# LOC_Os11g10980 (Pyruvate kinase), Oryza sativa

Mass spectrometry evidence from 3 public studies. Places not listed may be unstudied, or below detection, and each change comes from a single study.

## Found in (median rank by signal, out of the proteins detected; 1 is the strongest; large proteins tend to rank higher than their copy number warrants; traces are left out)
anther [rank 240 of 1700 (1 study)]
leaf (Oryza sativa with Magnaporthe oryzae) [rank 750 of 2300 (1 study)]
leaf [rank 1800 of 4500 (2 studies, 1400 to 2200)]